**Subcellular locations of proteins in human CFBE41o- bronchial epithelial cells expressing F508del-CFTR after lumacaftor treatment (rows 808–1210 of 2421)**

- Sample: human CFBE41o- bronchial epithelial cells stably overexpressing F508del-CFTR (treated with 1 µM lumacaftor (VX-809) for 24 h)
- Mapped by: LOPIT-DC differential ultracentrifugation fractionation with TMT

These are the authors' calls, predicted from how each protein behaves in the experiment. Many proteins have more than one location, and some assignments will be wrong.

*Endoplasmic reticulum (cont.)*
MESD [Q14696]; MIA2 [G3V599]; MIA3 [Q5JRA6]; MINPP1 [Q9UNW1]; MLEC [Q14165]; MOGS [Q13724]; MOSPD2 [Q8NHP6]; MSMO1 [Q15800]; MTDH [Q86UE4]; MYDGF [Q969H8]; NAT14 [Q8WUY8]; NBAS [A2RRP1]; NCLN [Q969V3]; NENF [Q9UMX5]; NFXL1 [Q6ZNB6]; NOMO2 [Q5JPE7].
NSDHL [Q15738]; Nbla03646 [Q3LIE7]; ODR4 [Q5SWX8]; OS9 [Q13438]; OSBPL8 [Q9BZF1]; P4HB [P07237]; PBXIP1 [Q96AQ6]: annotated in UniProt as cytoplasm and cytoskeleton; PCYOX1 [Q9UHG3]: annotated in UniProt as lysosome; PDIA3 [P30101]; PDIA4 [P13667]; PDIA5 [Q14554]; PDIA6 [Q15084]; PDZD8 [Q8NEN9]; PGRMC1 [O00264]; PGRMC2 [O15173]; PIGK [Q92643].
PIGS [Q96S52]; PIGT [A0A1W2PNP0]; PKMYT1 [Q99640]; PLAUR [M0R0H5]; PNPLA6 [Q8IY17]; POFUT1 [Q9H488]; POGLUT1 [Q8NBL1]; POGLUT2 [Q6UW63]; POGLUT3 [Q7Z4H8]; PON2 [A0A0J9YXF2]; POR [P16435]; PPIB [P23284]; PREB [Q9HCU5]; PTGES [O14684]; PTPN1 [P18031]; PTRH2 [J3KQ48].
PXDN [Q92626]; RAB5IF [Q9BUV8]; RCN1 [Q15293]; RCN2 [Q14257]; RDH11 [Q8TC12]; RETSAT [Q6NUM9]; RPN1 [P04843]; RPN2 [P04844]; RRBP1 [Q9P2E9]; SACM1L [Q9NTJ5]; SCFD2 [Q8WU76]; SDF2 [Q99470]: annotated in UniProt as secreted; SDF4 [Q9BRK5]: annotated in UniProt as Golgi and cytoplasm; SEC11A [H0YNG3]; SEC22B [O75396]; SEC61A1 [B4DR61].
SEC62 [Q99442]; SEC63 [Q9UGP8]; SEL1L [Q9UBV2]; SELENOS [Q9BQE4]; SERPINH1 [P50454]; SGPL1 [O95470]; SLC27A2 [O14975]; SLC27A3 [Q5K4L6]: annotated in UniProt as mitochondrion; SLC27A4 [Q6P1M0]; SLC33A1 [O00400]; SLMAP [Q14BN4]; SOAT1 [P35610]; SPARC [P09486]: annotated in UniProt as secreted and extracellular space; SPCS1 [Q9Y6A9]; SPCS3 [P61009]; SPTLC1 [O15269].
SPTLC2 [O15270]; SQLE [Q14534]; SRPRA [P08240]; SRPRB [Q9Y5M8]; SSR1 [P43307]; SSR4 [P51571]; STIM1 [Q13586]; STT3A [P46977]; STT3B [Q8TCJ2]; STX18 [Q9P2W9]; SUMF1 [Q8NBK3]; SUMF2 [Q8NBJ7]; TAP1 [Q03518]; TAP2 [X5CMH5]; TBL2 [Q9Y4P3]; TECR [Q9NZ01].
TEX264 [Q9Y6I9]; TGFB1 [P01137]: annotated in UniProt as secreted and extracellular space; THBS1 [P07996]; THEM6 [Q8WUY1]: annotated in UniProt as secreted; TMEM128 [Q5BJH2]; TMEM230 [Q96A57]; TMEM33 [D6RAA6]; TMEM38B [Q9NVV0]; TMEM43 [Q9BTV4]; TMEM97 [Q5BJF2]; TMTC3 [Q6ZXV5]; TMX1 [Q9H3N1]; TMX2 [Q9Y320]; TMX3 [Q96JJ7]; TOR1A [O14656]; TOR1AIP2 [Q8NFQ8].
TOR1B [O14657]; TOR3A [Q9H497]; TOR4A [Q9NXH8]; TRAM1 [Q15629]; TRAM2 [Q15035]; TTC17 [Q96AE7]: annotated in UniProt as cytoplasm and cell membrane; TXNDC12 [O95881]; TXNDC5 [Q8NBS9]; UBAC2 [Q8NBM4]; UBE2J1 [Q9Y385]; UBXN4 [Q92575]; UFL1 [O94874]; UFSP2 [Q9NUQ7]; UGGT1 [Q9NYU2]; USE1 [Q9NZ43]; VAPA [Q9P0L0].
VAPB [O95292]; VMA21 [Q3ZAQ7]; VMP1 [Q96GC9]; WFS1 [O76024]; WLS [Q5T9L3]; XXYLT1 [Q8NBI6]; ZMPSTE24 [O75844].

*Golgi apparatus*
B4GALT1 [P15291]; BET1L [Q9NYM9]; CANT1 [Q8WVQ1]; CHST14 [Q8NCH0]; CUX1 [Q13948]; FAM3A [P98173]: annotated in UniProt as secreted; FAM3C [Q92520]: annotated in UniProt as secreted and cytoplasmic vesicle; FUT8 [Q9BYC5]; GALNT2 [Q10471]; GALNT3 [Q14435]; GALNT7 [Q86SF2]; GLG1 [Q92896]; GOLGA2 [Q08379]; GOLGA5 [Q8TBA6]; GOLGB1 [Q14789]; GOLIM4 [O00461]; GOLM1 [Q8NBJ4]; GOLPH3 [Q9H4A6].
GOSR1 [G5E9T8]; GPR107 [G5E994]; HS2ST1 [Q7LGA3]; LMBRD1 [Q9NUN5]: annotated in UniProt as endoplasmic reticulum and lysosome; MAN1A2 [O60476]; MAN1B1 [Q9UKM7]: annotated in UniProt as endoplasmic reticulum; MAN2A1 [Q16706]; MGAT1 [P26572]; MGAT2 [Q10469]; QSOX2 [Q6ZRP7]; SDCBP [G5EA09]; SLC38A10 [Q9HBR0]; TM9SF2 [Q99805]; TM9SF3 [Q9HD45]; TM9SF4 [A0A0C4DFM1]; TMEM115 [Q12893]; TMEM165 [Q9HC07]; TMEM87A [Q8NBN3].
TMF1 [P82094]; UXS1 [Q8NBZ7]; YIPF3 [Q9GZM5]; ZDHHC13 [Q8IUH4]; ZDHHC17 [Q8IUH5]; ZFYVE1 [G3V5N8].

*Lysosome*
ASAH1 [A0A1B0GW68]; CLN5 [O75503]; CPVL [Q9H3G5]; CTSA [P10619]; CTSB [P07858]; CTSD [A0A1B0GVD5]; DNASE2 [O00115]; DPP7 [Q9UHL4]; FUCA1 [P04066]; GAA [P10253]; GALNS [P34059]; GGH [Q92820]; GLA [P06280]; GM2A [P17900].
GNS [P15586]; HEXA [P06865]; HEXB [P07686]; LAMP1 [P11279]; LAMP2 [P13473]; LGALS3BP [Q08380]: annotated in UniProt as secreted and extracellular space; MAN2B1 [O00754]; NAAA [Q02083]; NAGA [P17050]; NAGLU [P54802]; NPC2 [G3V3E8]; PLD3 [Q8IV08]; PPT1 [A0A286YFF7]; PRCP [P42785].
SCARB2 [A0A1W2PQR6]; SCPEP1 [Q9HB40]: annotated in UniProt as secreted; STK11IP [Q8N1F8]: annotated in UniProt as cytoplasm; TMEM192 [Q8IY95]; TPP1 [O14773].

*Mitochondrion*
AARS2 [Q5JTZ9]; ABCB10 [Q9NRK6]; ABHD10 [Q9NUJ1]; ACAA2 [P42765]; ACAD9 [Q9H845]; ACADSB [P45954]; ACADVL [P49748]; ACAT1 [P24752]; ACO2 [A2A274]; ACSF2 [E9PF16]; AFG3L2 [Q9Y4W6]; AIFM1 [O95831]; AK2 [P54819]; AK3 [Q9UIJ7]; AK4 [P27144]; ALDH1B1 [P30837]; ALDH1L2 [Q3SY69]; ALDH6A1 [Q02252]; APOOL [Q6UXV4]; ATP5F1A [P25705]; ATP5F1B [P06576].
ATP5F1C [P36542]; ATP5F1D [P30049]; ATP5ME [P56385]; ATP5PB [P24539]; ATP5PD [O75947]; ATP5PF [P18859]; ATP5PO [P48047]; ATPAF1 [I3L448]; BCAT2 [M0QXF9]; BCS1L [Q9Y276]; CARS2 [Q9HA77]; CDK5RAP1 [Q96SZ6]; CLPB [Q9H078]; CLPP [Q16740]; CLPX [O76031]; COQ8B [Q96D53]; COX4I1 [P13073]; COX5B [P10606]; COX6C [P09669]; CPOX [P36551]; CPT2 [P23786].
CS [O75390]; CYCS [C9JFR7]; DAP3 [P51398]; DARS2 [Q6PI48]; DBT [P11182]; DECR1 [Q16698]; DHTKD1 [Q96HY7]; DLAT [P10515]; DLST [P36957]; EARS2 [Q5JPH6]; ECHS1 [P30084]; ECI1 [P42126]; ERAL1 [O75616]; ETFA [P13804]; ETFB [P38117]; ETHE1 [O95571]; FAM162A [F8W7Q4]; FASTKD2 [Q9NYY8]; FECH [P22830]; FXN [Q16595]; GADD45GIP1 [Q8TAE8].
GCSH [A0A1W2PQV2]; GFM2 [Q969S9]; GLUD1 [P00367]; GOT2 [P00505]; GPD2 [P43304]; GPT2 [Q8TD30]; GRPEL1 [Q9HAV7]; GTPBP10 [A4D1E9]: annotated in UniProt as nucleus and nucleolus; HADH [Q16836]; HADHA [P40939]; HIBADH [P31937]; HIBCH [Q6NVY1]; HINT2 [Q9BX68]; HSD17B10 [Q99714]; HSPA9 [P38646]; HSPE1 [P61604]; IARS2 [Q9NSE4]; IBA57 [Q5T440]; IDH2 [P48735]; IDH3A [P50213]; IDH3B [O43837].
IVD [P26440]; LACTB [P83111]; LETM1 [O95202]; LONP1 [K7EKE6]; MCCC2 [Q9HCC0]; MDH2 [P40926]; ME2 [P23368]; MIPEP [Q99797]; MKKS [Q9HB66]; MMAB [Q96EY8]; MMUT [P22033]; MRPL1 [Q9BYD6]; MRPL11 [Q9Y3B7]; MRPL13 [Q9BYD1]; MRPL16 [Q9NX20]; MRPL19 [P49406]; MRPL20 [Q9BYC9]; MRPL24 [Q96A35]; MRPL38 [Q96DV4]; MRPL4 [Q9BYD3]; MRPL41 [Q8IXM3].
MRPL44 [Q9H9J2]; MRPL45 [A0A087X2D5]; MRPL49 [Q13405]; MRPL9 [Q9BYD2]; MRPS22 [P82650]; MRPS23 [Q9Y3D9]; MRPS25 [P82663]; MRPS27 [G5EA06]; MRPS28 [Q9Y2Q9]; MRPS5 [P82675]; MRPS7 [Q9Y2R9]; MRPS9 [P82933]; MT-CO2 [P00403]; MTERF3 [Q96E29]; MTG1 [U3KQ69]; MTHFD1L [A0A087WVM4]; MTHFD2 [P13995]; MTIF2 [P46199]; NADK2 [Q4G0N4]; NDUFA10 [O95299]; NDUFA13 [K7EJE1].
NDUFA2 [O43678]; NDUFA5 [Q16718]; NDUFA9 [Q16795]; NDUFAF2 [Q8N183]; NDUFB4 [O95168]; NDUFB5 [O43674]; NDUFB6 [O95139]; NDUFS1 [P28331]; NDUFS2 [O75306]; NDUFS3 [O75489]; NDUFS4 [O43181]; NDUFV1 [G3V0I5]; NFS1 [Q9Y697]; NFU1 [Q9UMS0]; NIPSNAP3A [Q9UFN0]: annotated in UniProt as cytoplasm and cytosol; NNT [Q13423]; NOA1 [Q8NC60]; NUBPL [Q8TB37]; OAT [P04181]; OGDH [E9PDF2]; OPA1 [O60313].
OXCT1 [P55809]; PC [P11498]; PCK2 [Q16822]; PDHA1 [P08559]; PDHB [P11177]; PDHX [O00330]; PDP1 [Q9P0J1]; PITRM1 [Q5JRX3]; PMPCA [Q10713]; PMPCB [O75439]; PNPT1 [Q8TCS8]; POLDIP2 [Q9Y2S7]; PRDX3 [P30048]; PRORP [O15091]; PTCD3 [Q96EY7]; PTGES2 [Q9H7Z7]: annotated in UniProt as Golgi and cytoplasm; PYCR1 [P32322]; SARS2 [M0QWZ7]; SDHA [P31040]; SDHB [P21912]; SFXN1 [Q9H9B4].
SHMT2 [P34897]; SLC25A1 [P53007]; SLC25A11 [Q02978]; SLC25A13 [Q9UJS0]; SLC25A24 [Q6NUK1]; SLC25A3 [Q00325]; SOD2 [P04179]; SSBP1 [Q04837]; SUCLA2 [Q9P2R7]; SUCLG2 [Q96I99]; TBRG4 [Q969Z0]; TFAM [Q00059]; TFB1M [Q8WVM0]; TFB2M [Q9H5Q4]; TIMM13 [Q9Y5L4]; TIMM44 [O43615]; TIMM50 [Q3ZCQ8]; TIMM9 [Q9Y5J7]; TOMM40 [O96008]; TOMM70 [O94826]; TRAP1 [Q12931].
TRMT10C [Q7L0Y3]; TSFM [P43897]; TUFM [P49411]; UQCRC1 [P31930].